Danio rerio grhprb, Glyoxylate reductase/hydroxypyruvate reductase

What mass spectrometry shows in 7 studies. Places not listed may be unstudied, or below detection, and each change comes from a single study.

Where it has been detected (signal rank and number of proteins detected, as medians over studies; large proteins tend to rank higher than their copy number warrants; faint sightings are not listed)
liver	rank 50 of 3000 (2 studies, 40 to 61)
gut	rank 230 of 480 (1 study)
gastrointestinal tract	rank 560 of 1700 (1 study)
testis	rank 450 of 1100 (1 study)
endothelial cells	rank 1100 of 2000 (1 study)
larval trunk	rank 2700 of 6800 (1 study)

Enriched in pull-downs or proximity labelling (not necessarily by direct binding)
BONCAT (DBCO-agarose click) pull-downs from whole zebrafish larvae | AHA-labeled (4 mM, 48 h) vs unlabeled control | 3.7-fold (n=3)
BONCAT (DBCO-agarose click) pull-downs from whole zebrafish larvae | AHA-labeled (12 h, day) vs unlabeled control | 2.5-fold (n=3)